Title: Danio rerio Polyadenylate-binding protein-interacting protein 2B (paip2b)

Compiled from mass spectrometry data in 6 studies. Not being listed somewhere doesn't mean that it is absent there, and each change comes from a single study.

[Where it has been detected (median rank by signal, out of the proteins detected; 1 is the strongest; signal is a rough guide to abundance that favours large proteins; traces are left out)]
endothelial cells; rank 720 of 2000 (1 study)
liver; rank 1500 of 5200 (1 study)
atrium; rank 2000 of 5300 (1 study)
ventricle; rank 2000 of 5000 (1 study)
larval trunk; rank 3100 of 5700 (1 study)
sperm; rank 3000 of 4700 (1 study)

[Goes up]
zebrafish PAC2 embryonic cell line cultured cells; day 14 (stationary phase) vs day 8 (exponential phase): 1.6× (n=4)